# Equus caballus Complement factor D (CFD) [A0A3Q2LBP6]

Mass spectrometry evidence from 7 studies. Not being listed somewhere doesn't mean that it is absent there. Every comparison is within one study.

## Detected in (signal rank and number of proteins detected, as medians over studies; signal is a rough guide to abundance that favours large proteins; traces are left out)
* articular cartilage: rank 150 of 3000 (1 study)
* superficial digital flexor tendon: rank 300 of 4600 (1 study)
* common digital extensor tendon: rank 330 of 3800 (1 study)
* deep digital flexor tendon: rank 430 of 3900 (1 study)
* dental pulp: rank 340 of 880 (1 study)
* endometrium: rank 810 of 2000 (1 study)
* right atrium: rank 1200 of 3000 (1 study)
* left atrium: rank 1300 of 3100 (1 study)
* left ventricle: rank 1600 of 2700 (1 study)

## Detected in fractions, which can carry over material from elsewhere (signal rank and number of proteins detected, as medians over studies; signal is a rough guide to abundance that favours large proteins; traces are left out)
* co-culture, culture medium: rank 33 of 600 (1 study)
* blood plasma, depleted of abundant proteins: rank 170 of 930 (1 study)
* myofibroblasts, culture medium: rank 170 of 610 (1 study)